Title: Rattus norvegicus Sgcb (Beta-sarcoglycan)

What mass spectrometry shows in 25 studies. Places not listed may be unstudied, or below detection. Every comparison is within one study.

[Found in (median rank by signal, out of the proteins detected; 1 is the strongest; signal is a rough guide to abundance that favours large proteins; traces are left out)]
right ventricle [no. 620 of 5300 (1 study)]
left ventricle [no. 710 of 5400 (1 study)]
right atrium [no. 740 of 5700 (1 study)]
heart [no. 660 of 4200 (9 studies, middle half 610 to 850)]
left atrium [no. 770 of 5600 (1 study)]
heart left ventricle [no. 900 of 3300 (4 studies, 680 to 950)]
atrial cardiomyocytes [no. 1200 of 4400 (1 study)]
cardiomyocytes [no. 1500 of 4700 (2 studies, 1200 to 1800)]
bone marrow mesenchymal stromal cells [no. 2600 of 7300 (1 study)]
skeletal muscle [no. 2000 of 3400 (1 study)]
cardiomyocyte-neuron co-culture [no. 1700 of 2500 (1 study)]
spinal cord [no. 4200 of 7100 (1 study)]

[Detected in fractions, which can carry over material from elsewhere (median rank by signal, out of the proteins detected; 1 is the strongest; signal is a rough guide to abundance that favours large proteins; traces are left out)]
L6 myoblasts, membranes [no. 1800 of 6200 (1 study)]

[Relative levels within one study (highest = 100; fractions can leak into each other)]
skeletal muscle 100, lung 10

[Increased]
membrane-enriched fraction of rat L6 myoblast cell line differentiated into myotubes; 3 days of differentiation vs undifferentiated myoblasts: 1.4x (n=3)
membrane-enriched fraction of rat L6 myoblast cell line differentiated into myotubes; 7-day myotubes vs undifferentiated myoblasts: 1.5x (n=3)

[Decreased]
angiotumoroids of primary rat breast tumor cells co-cultured with adipose-derived microvascular fragments in low-attachment culture vs spheroids of primary rat breast tumor cells grown in low-attachment culture; angiotumoroid (tumor cells plus microvascular fragments) vs tumor cell spheroid: 2.3x (n=4)
heart tissue of rats; myocardial infarction vs sham operation, 15 days after operation: 1.6x (n=3)
neonatal rat ventricular myocytes in culture; Tbx18 transduction vs GFP transduction: 1.4x (n=5)
primary cells from DMBA-induced mammary tumours of female Wistar rats, expanded in culture; 3D spheroid culture vs 2D monolayer culture: 1.9x (n=5)

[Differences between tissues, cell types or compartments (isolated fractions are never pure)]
Rattus norvegicus; leg muscle vs kidney: quantified only in leg muscle (n=4)